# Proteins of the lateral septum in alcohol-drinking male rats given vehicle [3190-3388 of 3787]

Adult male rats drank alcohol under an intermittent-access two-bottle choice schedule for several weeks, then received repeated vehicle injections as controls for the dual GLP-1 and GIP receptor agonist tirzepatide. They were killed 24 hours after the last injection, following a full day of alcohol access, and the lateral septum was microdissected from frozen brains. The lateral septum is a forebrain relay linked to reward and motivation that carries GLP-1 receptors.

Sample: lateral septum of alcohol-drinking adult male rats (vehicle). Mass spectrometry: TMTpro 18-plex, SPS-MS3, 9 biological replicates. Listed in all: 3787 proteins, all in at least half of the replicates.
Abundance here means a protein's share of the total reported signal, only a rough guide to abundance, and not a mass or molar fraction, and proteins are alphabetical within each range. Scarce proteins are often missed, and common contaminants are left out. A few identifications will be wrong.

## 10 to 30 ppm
* Broad substrate specificity ATP-binding cassette transporter ABCG2 (Abcg2)
* Acetylcholinesterase (Ache)
* Adenosine deaminase (Ada)
* Aldo-keto reductase family 7 member A3 (Akr7a3)
* Angiopoietin-1 (Angpt1)
* Aldehyde oxidase 3 (Aox3)
* Apoptotic protease-activating factor 1 (Apaf1)
* Rho GTPase-activating protein 17 (Arhgap17)
* Rho GTPase-activating protein 27 (Arhgap27)
* Neutral ceramidase (Asah2)
* Autophagy-related protein 101 (Atg101)
* Ataxin-1 (Atxn1)
* Barrier-to-autointegration factor (Banf1)
* BBSome complex member BBS2 (Bbs2)
* Bone morphogenetic protein receptor type-1A (Bmpr1a)
* Bystin (Bysl)
* Cullin-associated NEDD8-dissociated protein 2 (Cand2)
* Protein CASC3 (Casc3)
* Caveolin-2 (Cav2)
* CCN family member 3 (Ccn3)
* Antigen-presenting glycoprotein CD1d (Cd1d)
* Hsp90 co-chaperone Cdc37-like 1 (Cdc37l1)
* Choline dehydrogenase, mitochondrial (Chdh)
* Ubiquinone biosynthesis protein COQ4 homolog, mitochondrial (Coq4)
* Histone lysine acetyltransferase CREBBP (Crebbp)
* Cysteine-rich protein 1 (Crip1)
* Beta-crystallin B1 (Crybb1)
* Centriolar satellite-associated tubulin polyglutamylase complex regulator 1 (Cstpp1)
* D-2-hydroxyglutarate dehydrogenase, mitochondrial (D2hgdh)
* Protocadherin-16 (Dchs1)
* DCN1-like protein 5 (Dcun1d5)
* D-aspartate oxidase (Ddo)
* ATP-dependent RNA helicase DDX25 (Ddx25)
* DENN domain-containing protein 11 (Dennd11)
* Delta(24)-sterol reductase (Dhcr24)
* Deoxyhypusine synthase (Dhps)
* Dual serine/threonine and tyrosine protein kinase (Dstyk)
* Deoxyuridine 5'-triphosphate nucleotidohydrolase (Dut)
* Receptor-binding cancer antigen expressed on SiSo cells (Ebag9)
* Etoposide-induced protein 2.4 homolog (Ei24)
* Eukaryotic translation initiation factor 2 subunit 3, Y-linked (Eif2s3y)
* ELAV-like protein 2 (Elavl2)
* Elongin-A (Eloa)
* Ephrin type-B receptor 6 (Ephb6)
* Receptor tyrosine-protein kinase erbB-3 (Erbb3)
* Receptor tyrosine-protein kinase erbB-4 (Erbb4)
* Protein FAM221A (Fam221a)
* F-box/LRR-repeat protein 15 (Fbxl15)
* F-box only protein 25 (Fbxo25)
* Protein fem-1 homolog A (Fem1a)
* Pre-mRNA 3'-end-processing factor FIP1 (Fip1l1)
* Peptidyl-prolyl cis-trans isomerase FKBP9 (Fkbp9)
* Folliculin (Flcn)
* Leucine-rich repeat transmembrane protein FLRT3 (Flrt3)
* Forkhead box protein G1 (Foxg1)
* DOMON domain-containing protein FRRS1L (Frrs1l)
* Plasma alpha-L-fucosidase (Fuca2)
* Alpha-(1,6)-fucosyltransferase (Fut8)
* FXYD domain-containing ion transport regulator 6 (Fxyd6)
* Frizzled-1 (Fzd1)
* Glucose-6-phosphatase 3 (G6pc3)
* Gamma-aminobutyric acid receptor subunit alpha-4 (Gabra4)
* Large ribosomal subunit protein mL64 (Gadd45gip1)
* Polypeptide N-acetylgalactosaminyltransferase 1 (Galnt1)
* Gamma-glutamylaminecyclotransferase (Ggact)
* Gap junction gamma-2 protein (Gjc2)
* Glutaminase liver isoform, mitochondrial (Gls2)
* Golgi integral membrane protein 4 (Golim4)
* Glutamate receptor ionotropic, delta-2 (Grid2)
* Glutamate receptor ionotropic, NMDA 3A (Grin3a)
* Metabotropic glutamate receptor 2 (Grm2)
* Hexokinase-2 (Hk2)
* 3-hydroxy-3-methylglutaryl-CoA lyase, cytoplasmic (Hmgcll1)
* HSPB1-associated protein 1 (Hspbap1)
* 5-hydroxytryptamine receptor 1A (Htr1a)
* Insulin-like growth factor-binding protein 4 (Igfbp4)
* Interleukin-1 receptor accessory protein-like 1 (Il1rapl1)
* Probable E3 ubiquitin-protein ligase IRF2BPL (Irf2bpl)
* Junctophilin-2 (Jph2)
* Jupiter microtubule associated homolog 1 (Jpt1)
* Transcription factor JunD (Jund)
* Histone acetyltransferase KAT8 (Kat8)
* Potassium voltage-gated channel subfamily A member 3 (Kcna3)
* Potassium voltage-gated channel subfamily B member 1 (Kcnb1)
* Voltage-gated potassium channel KCNC1 (Kcnc1)
* Voltage-gated inwardly rectifying potassium channel KCNH7 (Kcnh7)
* Calsenilin (Kcnip3)
* ATP-sensitive inward rectifier potassium channel 11 (Kcnj11)
* Small conductance calcium-activated potassium channel protein 3 (Kcnn3)
* BTB/POZ domain-containing adapter for CUL3-mediated RhoA degradation protein 3 (Kctd10)
* Kelch-like ECH-associated protein 1 (Keap1)
* KH domain-containing, RNA-binding, signal transduction-associated protein 2 (Khdrbs2)
* Ketohexokinase (Khk)
* Ragulator complex protein LAMTOR1 (Lamtor1)
* Lipid droplet-associated hydrolase (Ldah)
* Low-density lipoprotein receptor (Ldlr)
* LIM domain kinase 2 (Limk2)
* Lipase maturation factor 2 (Lmf2)
* Lon protease homolog 2, peroxisomal (Lonp2)
* Lysophosphatidylcholine acyltransferase 1 (Lpcat1)
* Low-density lipoprotein receptor-related protein 4 (Lrp4)
* Leucine rich adaptor protein 1 (Lurap1)
* LYR motif-containing protein 1 (Lyrm1)
* E3 ubiquitin-protein transferase MAEA (Maea)
* Dual specificity mitogen-activated protein kinase kinase 5 (Map2k5)
* Mitogen-activated protein kinase kinase kinase 12 (Map3k12)
* Mitogen-activated protein kinase 12 (Mapk12)
* Protein MEMO1 (Memo1)
* E3 ubiquitin-protein ligase Midline-1 (Mid1)
* Neprilysin (Mme)
* MAGUK p55 subfamily member 7 (Mpp7)
* Rab effector MyRIP (Myrip)
* Nucleus accumbens-associated protein 1 (Nacc1)
* Sodium leak channel NALCN (Nalcn)
* Nicotinate phosphoribosyltransferase (Naprt)
* Nuclear cap-binding protein subunit 2 (Ncbp2)
* NADH dehydrogenase [ubiquinone] 1 beta subcomplex subunit 1 (Ndufb1)
* Protein kinase C-binding protein NELL1 (Nell1)
* Atrial natriuretic peptide receptor 2 (Npr2)
* Nuclear receptor subfamily 2 group F member 6 (Nr2f6)
* Glucocorticoid receptor (Nr3c1)
* Neuronal vesicle trafficking-associated protein 1 (Nsg1)
* Neuronal vesicle trafficking-associated protein 2 (Nsg2)
* 5'-nucleotidase domain-containing protein 2 (Nt5dc2)
* N-terminal Xaa-Pro-Lys N-methyltransferase 1 (Ntmt1)
* Nucleobindin-2 (Nucb2)
* Nuclear pore complex protein Nup50 (Nup50)
* ORM1-like protein 3 (Ormdl3)
* Protein OS-9 (Os9)
* Ig lambda-2 chain C region (P20767)
* RNA polymerase II-associated factor 1 homolog (Paf1)
* Pecanex-like protein 1 (Pcnx1)
* Neuroendocrine convertase 2 (Pcsk2)
* Platelet endothelial cell adhesion molecule (Pecam1)
* Phosphorylated adapter RNA export protein (Phax)
* PHD finger protein 20-like protein 1 (Phf20l1)
* GPI-anchor transamidase component PIGS (Pigs)
* Pleckstrin homology domain-containing family B member 1 (Plekhb1)
* Pleckstrin homology domain-containing family M member 1 (Plekhm1)
* Podocalyxin (Podxl)
* GDP-fucose protein O-fucosyltransferase 1 (Pofut1)
* Protein phosphatase 1 regulatory subunit 37 (Ppp1r37)
* Protein kinase C theta type (Prkcq)
* Protein prune homolog 2 (Prune2)
* Pumilio homolog 3 (Pum3)
* Ras-related protein Ral-B (Ralb)
* Ral GTPase-activating protein subunit alpha-2 (Ralgapa2)
* RNA-binding protein 3 (Rbm3)
* RNA-binding motif protein, X chromosome (Rbmx)
* GTP-binding protein REM 2 (Rem2)
* Reticulophagy regulator 1 (Retreg1)
* Regulator of G-protein signaling 8 (Rgs8)
* Ribosomal oxygenase 2 (Riox2)
* Large ribosomal subunit protein eL29 (Rpl29)
* Ribosome biogenesis regulatory protein homolog (Rrs1)
* Reticulon-4 receptor (Rtn4r)
* RWD domain-containing protein 4 (Rwdd4)
* Sodium channel regulatory subunit beta-1 (Scn1b)
* Septin-10 (Septin10)
* Sphingosine-1-phosphate lyase 1 (Sgpl1)
* Sodium/bile acid cotransporter 4 (Slc10a4)
* Na(+)/citrate cotransporter (Slc13a5)
* Sodium-dependent phosphate transporter 1 (Slc20a1)
* Anion exchange protein 2 (Slc4a2)
* Sodium- and chloride-dependent taurine transporter (Slc6a6)
* Asc-type amino acid transporter 1 (Slc7a10)
* Y+L amino acid transporter 2 (Slc7a6)
* Mothers against decapentaplegic homolog 1 (Smad1)
* Mothers against decapentaplegic homolog 2 (Smad2)
* Sphingomyelin phosphodiesterase 2 (Smpd2)
* Sorting nexin-16 (Snx16)
* Translocon-associated protein subunit gamma (Ssr3)
* Syntaxin-17 (Stx17)
* SURP and G-patch domain-containing protein 1 (Sugp1)
* Sulfotransferase 1A1 (Sult1a1)
* Small ubiquitin-related modifier 1 (Sumo1)
* Transcription elongation factor A protein-like 1 (Tceal1)
* Mitochondrial import inner membrane translocase subunit Tim10 B (Timm10b)
* Mitochondrial import inner membrane translocase subunit Tim22 (Timm22)
* Transmembrane protein 100 (Tmem100)
* Transmembrane protein 178A (Tmem178a)
* Transmembrane protein 231 (Tmem231)
* Meckelin (Tmem67)
* Trimethyllysine dioxygenase, mitochondrial (Tmlhe)
* Activated CDC42 kinase 1 (Tnk2)
* Torsin-1A-interacting protein 2 (Tor1aip2)
* Trafficking kinesin-binding protein 2 (Trak2)
* TSC22 domain family protein 4 (Tsc22d4)
* Tubulin--tyrosine ligase (Ttl)
* Ubiquilin-1 (Ubqln1)
* E3 ubiquitin-protein ligase UBR5 (Ubr5)
* Vacuolar ATPase assembly protein VMA12 (Vma12)
* WW domain-binding protein 4 (Wbp4)
* tRNA (34-2'-O)-methyltransferase regulator WDR6 (Wdr6)
* Whirlin (Whrn)
* AN1-type zinc finger protein 2B (Zfand2b)
* AN1-type zinc finger protein 6 (Zfand6)
* Zinc finger FYVE domain-containing protein 21 (Zfyve21)
* Zinc finger CCCH-type with G patch domain-containing protein (Zgpat)